At3g60340 (Palmitoyl-protein thioesterase 1), Arabidopsis thaliana

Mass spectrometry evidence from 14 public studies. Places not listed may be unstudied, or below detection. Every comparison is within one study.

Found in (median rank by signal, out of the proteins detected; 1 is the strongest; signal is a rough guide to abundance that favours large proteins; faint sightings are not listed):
  dry seed; no. 1300 of 2800 (1 study)
  seedling; no. 1800 of 4900 (4 studies, 1400 to 2100)
  leaf; no. 1600 of 3700 (3 studies, 1600 to 2200)
  leaf epidermis; no. 2000 of 3700 (1 study)
  whole plant; no. 2500 of 5100 (2 studies, 2400 to 2600)
  root; no. 3200 of 6600 (3 studies, 2100 to 5200)
  leaf epidermis (Arabidopsis thaliana with Fusarium graminearum); no. 2500 of 3600 (1 study)

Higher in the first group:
  3-day-old Arabidopsis thaliana seedlings; bpg2 mutant with heterozygous uS10c deletion vs wild type: 2.3× (n=3)
  Arabidopsis thaliana Col-0 plants; carbon starvation vs control with carbon: 1.7× (n=4)